PCI domain-containing protein (PSMD11) in Gallus gallus

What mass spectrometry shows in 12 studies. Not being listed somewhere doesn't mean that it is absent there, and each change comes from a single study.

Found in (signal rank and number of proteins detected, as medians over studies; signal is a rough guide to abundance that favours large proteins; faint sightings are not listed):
DT40 cells: no. 200 of 5100 (2 studies, 150 to 250)
embryonic fibroblasts: no. 140 of 2300 (1 study)
chondrogenic micromass culture: no. 360 of 5900 (1 study)
midbrain: no. 490 of 5800 (1 study)
brain: no. 810 of 6300 (1 study)
breast muscle: no. 430 of 1300 (1 study)
skeletal muscle: no. 420 of 1000 (1 study)
liver: no. 1000 of 3300 (2 studies, 540 to 1500)
bursa of Fabricius (Gallus gallus with Reticuloendotheliosis virus): no. 2600 of 5600 (1 study)

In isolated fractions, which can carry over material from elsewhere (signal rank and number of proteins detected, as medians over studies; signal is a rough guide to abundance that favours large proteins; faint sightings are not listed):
pectoralis major muscle, sarcoplasmic reticulum: no. 410 of 1700 (1 study)
DT40 cells, chromatin: no. 1200 of 4200 (1 study)

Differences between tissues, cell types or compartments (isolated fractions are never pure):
Gallus gallus embryo cells | migrasomes (trypsin) vs cell body | 1.3-fold lower (n=2)